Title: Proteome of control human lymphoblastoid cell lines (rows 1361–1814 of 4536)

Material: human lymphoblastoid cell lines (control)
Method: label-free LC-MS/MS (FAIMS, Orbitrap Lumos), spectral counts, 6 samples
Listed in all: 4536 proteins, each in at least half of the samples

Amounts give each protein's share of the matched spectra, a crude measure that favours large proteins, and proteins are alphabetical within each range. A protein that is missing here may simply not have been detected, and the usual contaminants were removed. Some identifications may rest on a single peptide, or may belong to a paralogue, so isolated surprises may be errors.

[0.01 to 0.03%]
gene	name
AARSD1	Alanyl-tRNA editing protein Aarsd1
ABHD14B	Putative protein-lysine deacylase ABHD14B
ABI3	ABI gene family member 3
ABR	Active breakpoint cluster region-related protein
ABRAXAS2	BRISC complex subunit Abraxas 2
ACAA1	3-ketoacyl-CoA thiolase, peroxisomal
ACACA	Acetyl-CoA carboxylase 1
ACBD3	Golgi resident protein GCP60
ACO1	Cytoplasmic aconitate hydratase
ACP1	Low molecular weight phosphotyrosine protein phosphatase
ADA	Adenosine deaminase
ADD3	Gamma-adducin
ADNP	Activity-dependent neuroprotector homeobox protein
ADPRS	ADP-ribosylhydrolase ARH3
AFDN	Afadin
AFTPH	Aftiphilin
AGFG1	Arf-GAP domain and FG repeat-containing protein 1
AGPAT5	1-acyl-sn-glycerol-3-phosphate acyltransferase epsilon
AHNAK	Neuroblast differentiation-associated protein AHNAK
AK3	GTP:AMP phosphotransferase AK3, mitochondrial
ALDH3A2	Aldehyde dehydrogenase family 3 member A2
ALDH6A1	Methylmalonate-semialdehyde/malonate-semialdehyde dehydrogenase [acylating], mitochondrial
ANKHD1	Ankyrin repeat and KH domain-containing protein 1
AP2M1	AP-2 complex subunit mu
APOL2	Apolipoprotein L2
APRT	Adenine phosphoribosyltransferase
ARAF	Serine/threonine-protein kinase A-Raf
ARAP1	Arf-GAP with Rho-GAP domain, ANK repeat and PH domain-containing protein 1
ARF4	ADP-ribosylation factor 4
ARFGAP3	ADP-ribosylation factor GTPase-activating protein 3
ARHGAP15	Rho GTPase-activating protein 15
ARHGAP30	Rho GTPase-activating protein 30
ARID3A	AT-rich interactive domain-containing protein 3A
ARMT1	Damage-control phosphatase ARMT1
ARPC5	Actin-related protein 2/3 complex subunit 5
ATP2B1	Plasma membrane calcium-transporting ATPase 1
ATP6V1H	V-type proton ATPase subunit H
B2M	Beta-2-microglobulin
BACC1	BPTF-associated chromatin complex component 1
BAZ1A	Bromodomain adjacent to zinc finger domain protein 1A
BAZ1B	Tyrosine-protein kinase BAZ1B
BDH1	D-beta-hydroxybutyrate dehydrogenase, mitochondrial
BID	BH3-interacting domain death agonist
BIN1	Myc box-dependent-interacting protein 1
BIRC6	Dual E2 ubiquitin-conjugating enzyme/E3 ubiquitin-protein ligase BIRC6
BLNK	B-cell linker protein
BOP1	Ribosome biogenesis protein BOP1
BSG	Basigin
CAMK4	Calcium/calmodulin-dependent protein kinase type IV
CAPZA2	F-actin-capping protein subunit alpha-2
CBR1	Carbonyl reductase [NADPH] 1
CCDC124	Coiled-coil domain-containing protein 124
CCDC25	Coiled-coil domain-containing protein 25
CCDC50	Coiled-coil domain-containing protein 50
CD22	B-cell receptor CD22
CD44	CD44 antigen
CD48	CD48 antigen
CD70	CD70 antigen
CDC73	Parafibromin
CDK2	Cyclin-dependent kinase 2
CDK6	Cyclin-dependent kinase 6
CDK9	Cyclin-dependent kinase 9
CELF1	CUGBP Elav-like family member 1
CELF2	CUGBP Elav-like family member 2
CEP170	Centrosomal protein of 170 kDa
CHCHD3	MICOS complex subunit MIC19
CHMP4A	Charged multivesicular body protein 4a
CLIC4	Chloride intracellular channel protein 4
CLINT1	Clathrin interactor 1
CLPP	ATP-dependent Clp protease proteolytic subunit, mitochondrial
CNOT2	CCR4-NOT transcription complex subunit 2
CNPY2	Protein canopy homolog 2
CNPY3	Protein canopy homolog 3
COMT	Catechol O-methyltransferase
COPS6	COP9 signalosome complex subunit 6
COX4I1	Cytochrome c oxidase subunit 4 isoform 1, mitochondrial
COX6B1	Cytochrome c oxidase subunit 6B1
CPSF2	Cleavage and polyadenylation specificity factor subunit 2
CPSF6	Cleavage and polyadenylation specificity factor subunit 6
CSRP1	Cysteine and glycine-rich protein 1
CSTF1	Cleavage stimulation factor subunit 1
CYCS	Cytochrome c
CYFIP1	Cytoplasmic FMR1-interacting protein 1
DAP3	Small ribosomal subunit protein mS29
DARS2	Aspartate--tRNA ligase, mitochondrial
DBI	Acyl-CoA-binding protein
DCAF1	DDB1- and CUL4-associated factor 1
DCTPP1	dCTP pyrophosphatase 1
DDI2	Protein DDI1 homolog 2
DDX20	Probable ATP-dependent RNA helicase DDX20
DDX41	Probable ATP-dependent RNA helicase DDX41
DERA	Deoxyribose-phosphate aldolase
DHCR7	7-dehydrocholesterol reductase
DHTKD1	2-oxoadipate dehydrogenase complex component E1
DHX16	Pre-mRNA-splicing factor ATP-dependent RNA helicase DHX16
DHX38	Pre-mRNA-splicing factor ATP-dependent RNA helicase PRP16
DIABLO	Diablo IAP-binding mitochondrial protein
DIDO1	Death-inducer obliterator 1
DNAJC11	DnaJ homolog subfamily C member 11
DOK3	Docking protein 3
ECI1	Enoyl-CoA delta isomerase 1, mitochondrial
EDC3	Enhancer of mRNA-decapping protein 3
EED	Polycomb protein EED
EEF1B2	Elongation factor 1-beta
EIF2B1	Translation initiation factor eIF2B subunit alpha
EIF2B4	Translation initiation factor eIF2B subunit delta
EIF3J	Eukaryotic translation initiation factor 3 subunit J
EIF3K	Eukaryotic translation initiation factor 3 subunit K
EIF4G3	Eukaryotic translation initiation factor 4 gamma 3
EIF6	Eukaryotic translation initiation factor 6
ELOA	Elongin-A
ELP1	Elongator complex protein 1
ELP3	Elongator complex protein 3
ENTPD1	Ectonucleoside triphosphate diphosphohydrolase 1
EPN1	Epsin-1
ERLIN2	Erlin-2
EXOSC6	Exosome complex component MTR3
FAF1	FAS-associated factor 1
FAF2	FAS-associated factor 2
FAM98B	Protein FAM98B
FBL	rRNA 2'-O-methyltransferase fibrillarin
FCRLA	Fc receptor-like A
FDPS	Farnesyl pyrophosphate synthase
FHOD1	FH1/FH2 domain-containing protein 1
FIP1L1	Pre-mRNA 3'-end-processing factor FIP1
FNDC3A	Fibronectin type-III domain-containing protein 3A
FTSJ3	pre-rRNA 2'-O-ribose RNA methyltransferase FTSJ3
FUS	RNA-binding protein FUS
GABARAPL2	Gamma-aminobutyric acid receptor-associated protein-like 2
GADD45GIP1	Large ribosomal subunit protein mL64
GATAD2B	Transcriptional repressor p66-beta
GATD3	Glutamine amidotransferase-like class 1 domain-containing protein 3, mitochondrial
GCA	Grancalcin
GEMIN4	Gem-associated protein 4
GET3	ATPase GET3
GGCT	Gamma-glutamylcyclotransferase
GGH	Gamma-glutamyl hydrolase
GHITM	Growth hormone-inducible transmembrane protein
GLO1	Lactoylglutathione lyase
GMDS	GDP-mannose 4,6 dehydratase
GMFB	Glia maturation factor beta
GMPPA	Mannose-1-phosphate guanylyltransferase regulatory subunit alpha
GNL1	Guanine nucleotide-binding protein-like 1
GNPNAT1	Glucosamine 6-phosphate N-acetyltransferase
GOLGA2	Golgin subfamily A member 2
GOLIM4	Golgi integral membrane protein 4
GPATCH8	G patch domain-containing protein 8
GRPEL1	GrpE protein homolog 1, mitochondrial
GRSF1	G-rich sequence factor 1
GRWD1	Glutamate-rich WD repeat-containing protein 1
GSTK1	Glutathione S-transferase kappa 1
GTF2B	Transcription initiation factor IIB
GTF2E2	Transcription initiation factor IIE subunit beta
GTF2F1	General transcription factor IIF subunit 1
H4C1	Histone H4
HADH	Hydroxyacyl-coenzyme A dehydrogenase, mitochondrial
HAT1	Histone acetyltransferase type B catalytic subunit
HCCS	Holocytochrome c-type synthase
HDAC2	Histone deacetylase 2
HDGFL2	Hepatoma-derived growth factor-related protein 2
HDHD5	Haloacid dehalogenase-like hydrolase domain-containing 5
HEATR1	HEAT repeat-containing protein 1
HEATR5B	HEAT repeat-containing protein 5B
HEXB	Beta-hexosaminidase subunit beta
HIBCH	3-hydroxyisobutyryl-CoA hydrolase, mitochondrial
HLA-B	HLA class I histocompatibility antigen, B alpha chain
HMBS	Porphobilinogen deaminase
HMGB2	High mobility group protein B2
HNRNPAB	Heterogeneous nuclear ribonucleoprotein A/B
HNRNPDL	Heterogeneous nuclear ribonucleoprotein D-like
HNRNPH3	Heterogeneous nuclear ribonucleoprotein H3
HOOK3	Protein Hook homolog 3
HSPBP1	Hsp70-binding protein 1
HVCN1	Voltage-gated hydrogen channel 1
IFIT5	Interferon-induced protein with tetratricopeptide repeats 5
IKZF1	DNA-binding protein Ikaros
IKZF3	Zinc finger protein Aiolos
INF2	Inverted formin-2
INTS4	Integrator complex subunit 4
IPO11	Importin-11
IRF2BP2	Interferon regulatory factor 2-binding protein 2
IRGQ	Immunity-related GTPase family Q protein
ISG15	Ubiquitin-like protein ISG15
ISG20	Interferon-stimulated gene 20 kDa protein
ISOC1	Isochorismatase domain-containing protein 1
ITGA4	Integrin alpha-4
ITGB7	Integrin beta-7
ITPA	Inosine triphosphate pyrophosphatase
IWS1	Protein IWS1 homolog
JPT1	Jupiter microtubule associated homolog 1
KIF11	Kinesin-like protein KIF11
KIF21A	Kinesin-like protein KIF21A
KIF2C	Kinesin-like protein KIF2C
KYAT3	Kynurenine--oxoglutarate transaminase 3
LACTB2	Endoribonuclease LACTB2
LAMTOR1	Ragulator complex protein LAMTOR1
LARP4B	La-related protein 4B
LAS1L	Ribosomal biogenesis protein LAS1L
LGMN	Legumain
LPXN	Leupaxin
LRCH3	DISP complex protein LRCH3
LYPLAL1	Lysophospholipase-like protein 1
MAP1S	Microtubule-associated protein 1S
MAP7D1	MAP7 domain-containing protein 1
MAPK14	Mitogen-activated protein kinase 14
MAPRE2	Microtubule-associated protein RP/EB family member 2
MARCKSL1	MARCKS-related protein
MAVS	Mitochondrial antiviral-signaling protein
MBD2	Methyl-CpG-binding domain protein 2
MCTS1	Malignant T-cell-amplified sequence 1
MGLL	Monoglyceride lipase
MIF	Macrophage migration inhibitory factor
MIOS	GATOR complex protein MIOS
MNDA	Myeloid cell nuclear differentiation antigen
MRPL17	Large ribosomal subunit protein bL17m
MRPL37	Large ribosomal subunit protein mL37
MRPL4	Large ribosomal subunit protein uL4m
MRPL45	Large ribosomal subunit protein mL45
MRPS18B	Small ribosomal subunit protein mS40
MRPS23	Small ribosomal subunit protein mS23
MRPS34	Small ribosomal subunit protein mS34
MRPS9	Small ribosomal subunit protein uS9m
MRRF	Ribosome-recycling factor, mitochondrial
MRTO4	mRNA turnover protein 4 homolog
MS4A1	B-lymphocyte antigen CD20
MTPN	Myotrophin
MYG1	MYG1 exonuclease
MYH14	Myosin-14
MZB1	Marginal zone B- and B1-cell-specific protein
NAA25	N-alpha-acetyltransferase 25, NatB auxiliary subunit
NAA50	N-alpha-acetyltransferase 50
NAPG	Gamma-soluble NSF attachment protein
NBEAL2	Neurobeachin-like protein 2
NDUFA5	NADH dehydrogenase [ubiquinone] 1 alpha subcomplex subunit 5
NDUFAF2	NADH dehydrogenase [ubiquinone] 1 alpha subcomplex assembly factor 2
NENF	Neudesin
NIP7	60S ribosome subunit biogenesis protein NIP7 homolog
NLN	Neurolysin, mitochondrial
NME1	Nucleoside diphosphate kinase A
NOL6	Nucleolar protein 6
NOP9	Nucleolar protein 9
NR3C1	Glucocorticoid receptor
NRAS	GTPase NRas
NSDHL	Sterol-4-alpha-carboxylate 3-dehydrogenase, decarboxylating
NUB1	NEDD8 ultimate buster 1
NUCKS1	Nuclear ubiquitous casein and cyclin-dependent kinase substrate 1
NUDCD3	NudC domain-containing protein 3
NUP188	Nucleoporin NUP188
NUP37	Nucleoporin Nup37
NUP85	Nuclear pore complex protein Nup85
OCIAD1	OCIA domain-containing protein 1
OSBPL8	Oxysterol-binding protein-related protein 8
OSTF1	Osteoclast-stimulating factor 1
PAF1	RNA polymerase II-associated factor 1 homolog
PAIP1	Polyadenylate-binding protein-interacting protein 1
PAK1	Serine/threonine-protein kinase PAK 1
PAPOLA	Poly(A) polymerase alpha
PAPSS1	Bifunctional 3'-phosphoadenosine 5'-phosphosulfate synthase 1
PATL1	Protein PAT1 homolog 1
PBDC1	Protein PBDC1
PCNP	PEST proteolytic signal-containing nuclear protein
PCYT1A	Choline-phosphate cytidylyltransferase A
PCYT2	Ethanolamine-phosphate cytidylyltransferase
PDAP1	28 kDa heat- and acid-stable phosphoprotein
PDCD10	Programmed cell death protein 10
PDCD6	Programmed cell death protein 6
PDLIM5	PDZ and LIM domain protein 5
PDXK	Pyridoxal kinase
PEF1	Peflin
PELO	Protein pelota homolog
PFDN2	Prefoldin subunit 2
PGRMC2	Membrane-associated progesterone receptor component 2
PIR	Pirin
PLEK	Pleckstrin
PMM2	Phosphomannomutase 2
PMVK	Phosphomevalonate kinase
POLD2	DNA polymerase delta subunit 2
POLDIP2	Polymerase delta-interacting protein 2
POLDIP3	Polymerase delta-interacting protein 3
PPAT	Amidophosphoribosyltransferase
PPME1	Protein phosphatase methylesterase 1
PPP6C	Serine/threonine-protein phosphatase 6 catalytic subunit
PQBP1	Polyglutamine-binding protein 1
PREX1	Phosphatidylinositol 3,4,5-trisphosphate-dependent Rac exchanger 1 protein
PRIM2	DNA primase large subunit
PRKAA1	5'-AMP-activated protein kinase catalytic subunit alpha-1
PRKACA	cAMP-dependent protein kinase catalytic subunit alpha
PRKAG1	5'-AMP-activated protein kinase subunit gamma-1
PRKD2	Serine/threonine-protein kinase D2
PRKRA	Interferon-inducible double-stranded RNA-dependent protein kinase activator A
PSAP	Prosaposin
PSD4	PH and SEC7 domain-containing protein 4
PSMA3	Proteasome subunit alpha type-3
PSMB5	Proteasome subunit beta type-5
PSMD8	26S proteasome non-ATPase regulatory subunit 8
PSPH	Phosphoserine phosphatase
PTBP3	Polypyrimidine tract-binding protein 3
PTGES3	Prostaglandin E synthase 3
PTPA	Serine/threonine-protein phosphatase 2A activator
PUM1	Pumilio homolog 1
PYCARD	Apoptosis-associated speck-like protein containing a CARD
PYCR1	Pyrroline-5-carboxylate reductase 1, mitochondrial
PYCR2	Pyrroline-5-carboxylate reductase 2
RAB21	Ras-related protein Rab-21
RAB2A	Ras-related protein Rab-2A
RAB6A	Ras-related protein Rab-6A
RABEP2	Rab GTPase-binding effector protein 2
RABL6	Rab-like protein 6
RAE1	mRNA export factor RAE1
RANBP1	Ran-specific GTPase-activating protein
RASSF2	Ras association domain-containing protein 2
RBBP6	E3 ubiquitin-protein ligase RBBP6
RBM15	RNA-binding protein 15
RBM17	Splicing factor 45
RBM26	RNA-binding protein 26
RBM27	RNA-binding protein 27
RCN1	Reticulocalbin-1
RDH11	Retinol dehydrogenase 11
RFC1	Replication factor C subunit 1
RMDN1	Regulator of microtubule dynamics protein 1
RNASET2	Ribonuclease T2
RNF40	E3 ubiquitin-protein ligase BRE1B
RNMT	mRNA cap guanine-N(7) methyltransferase
RPA2	Replication protein A 32 kDa subunit
RPL14	Large ribosomal subunit protein eL14
RPL18A	Large ribosomal subunit protein eL20
RPL19	Large ribosomal subunit protein eL19
RPL22	Large ribosomal subunit protein eL22
RPL24	Large ribosomal subunit protein eL24
RPL30	Large ribosomal subunit protein eL30
RPL36	Large ribosomal subunit protein eL36
RPL38	Large ribosomal subunit protein eL38
RPS13	Small ribosomal subunit protein uS15
RPS24	Small ribosomal subunit protein eS24
RPS7	Small ribosomal subunit protein eS7
RTCA	RNA 3'-terminal phosphate cyclase
RTF1	RNA polymerase-associated protein RTF1 homolog
RTN4	Reticulon-4
SACM1L	Phosphatidylinositol-3-phosphatase SAC1
SAFB2	Scaffold attachment factor B2
SAMD9	Sterile alpha motif domain-containing protein 9
SAP30BP	SAP30-binding protein
SARNP	SAP domain-containing ribonucleoprotein
SASH3	SAM and SH3 domain-containing protein 3
SCAF11	Protein SCAF11
SCAMP3	Secretory carrier-associated membrane protein 3
SDF2L1	Stromal cell-derived factor 2-like protein 1
SDHB	Succinate dehydrogenase [ubiquinone] iron-sulfur subunit, mitochondrial
SEC13	Protein SEC13 homolog
SEC24D	Protein transport protein Sec24D
SEC61A1	Protein transport protein Sec61 subunit alpha isoform 1
SEC63	Translocation protein SEC63 homolog
SEL1L	Protein sel-1 homolog 1
SEPHS1	Selenide, water dikinase 1
SEPTIN6	Septin-6
SGTA	Small glutamine-rich tetratricopeptide repeat-containing protein alpha
SH3BGRL3	SH3 domain-binding glutamic acid-rich-like protein 3
SH3GLB2	Endophilin-B2
SIPA1	Signal-induced proliferation-associated protein 1
SKIV2L	Helicase SKI2W
SKP1	S-phase kinase-associated protein 1
SLC1A5	Neutral amino acid transporter B(0)
SLC25A1	Tricarboxylate transport protein, mitochondrial
SLC25A5	ADP/ATP translocase 2
SLC4A1AP	Kanadaptin
SMPD4	Sphingomyelin phosphodiesterase 4
SNRNP40	U5 small nuclear ribonucleoprotein 40 kDa protein
SNRPB2	U2 small nuclear ribonucleoprotein B''
SNRPD2	Small nuclear ribonucleoprotein Sm D2
SNW1	SNW domain-containing protein 1
SP100	Nuclear autoantigen Sp-100
SPAG7	Sperm-associated antigen 7
SPAG9	C-Jun-amino-terminal kinase-interacting protein 4
SPCS2	Signal peptidase complex subunit 2
SPN	Leukosialin
SQSTM1	Sequestosome-1
SRA1	Steroid receptor RNA activator 1
SRI	Sorcin
SRP9	Signal recognition particle 9 kDa protein
SRSF2	Serine/arginine-rich splicing factor 2
SRSF7	Serine/arginine-rich splicing factor 7
SRSF9	Serine/arginine-rich splicing factor 9
SSBP1	Single-stranded DNA-binding protein, mitochondrial
ST13	Hsc70-interacting protein
STAU2	Double-stranded RNA-binding protein Staufen homolog 2
STIM1	Stromal interaction molecule 1
STK24	Serine/threonine-protein kinase 24
STRN	Striatin
STT3B	Dolichyl-diphosphooligosaccharide--protein glycosyltransferase subunit STT3B
STX7	Syntaxin-7
SUN2	SUN domain-containing protein 2
SUPT6H	Transcription elongation factor SPT6
TACC1	Transforming acidic coiled-coil-containing protein 1
TACC3	Transforming acidic coiled-coil-containing protein 3
TATDN1	Deoxyribonuclease TATDN1
TBC1D5	TBC1 domain family member 5
TBCB	Tubulin-folding cofactor B
TBK1	Serine/threonine-protein kinase TBK1
TBL1XR1	F-box-like/WD repeat-containing protein TBL1XR1
TEX10	Testis-expressed protein 10
TFG	Protein TFG
THEMIS2	Protein THEMIS2
THOC2	THO complex subunit 2
THOC5	THO complex subunit 5
THOC6	THO complex subunit 6
THUMPD1	THUMP domain-containing protein 1
TIPRL	TIP41-like protein
TK1	Thymidine kinase, cytosolic
TKFC	Triokinase/FMN cyclase
TM9SF3	Transmembrane 9 superfamily member 3
TM9SF4	Transmembrane 9 superfamily member 4
TMEM43	Transmembrane protein 43
TMX3	Protein disulfide-isomerase TMX3
TNPO2	Transportin-2
TOMM22	Mitochondrial import receptor subunit TOM22 homolog
TPD52L2	Tumor protein D54
TPM3	Tropomyosin alpha-3 chain
TRAFD1	TRAF-type zinc finger domain-containing protein 1
TREX1	Three-prime repair exonuclease 1
TRIM22	E3 ubiquitin-protein ligase TRIM22
TRIR	Telomerase RNA component interacting RNase
TRMT1L	tRNA (guanine(27)-N(2))-dimethyltransferase
TRNT1	CCA tRNA nucleotidyltransferase 1, mitochondrial
TSFM	Elongation factor Ts, mitochondrial
TSN	Translin
TUBA4A	Tubulin alpha-4A chain
TUBGCP2	Gamma-tubulin complex component 2
TXLNG	Gamma-taxilin
TXN	Thioredoxin
UBA5	Ubiquitin-like modifier-activating enzyme 5
UBA7	Ubiquitin-like modifier-activating enzyme 7
UBE2L3	Ubiquitin-conjugating enzyme E2 L3
UBE2L6	Ubiquitin/ISG15-conjugating enzyme E2 L6
UBE2O	(E3-independent) E2 ubiquitin-conjugating enzyme
UBR5	E3 ubiquitin-protein ligase UBR5
UBXN7	UBX domain-containing protein 7
UFD1	Ubiquitin recognition factor in ER-associated degradation protein 1
UNC13D	Protein unc-13 homolog D
UQCRFS1	Cytochrome b-c1 complex subunit Rieske, mitochondrial
UROD	Uroporphyrinogen decarboxylase
USP39	U4/U6.U5 tri-snRNP-associated protein 2
USP4	Ubiquitin carboxyl-terminal hydrolase 4
VAC14	Protein VAC14 homolog
VPS26A	Vacuolar protein sorting-associated protein 26A
WAPL	Wings apart-like protein homolog
WDR12	Ribosome biogenesis protein WDR12
WDR18	WD repeat-containing protein 18
WDR61	WD repeat-containing protein 61
WDR77	Methylosome protein WDR77
YBX3	Y-box-binding protein 3
ZC3H14	Zinc finger CCCH domain-containing protein 14
ZMPSTE24	CAAX prenyl protease 1 homolog
ZPR1	Zinc finger protein ZPR1
ZYX	Zyxin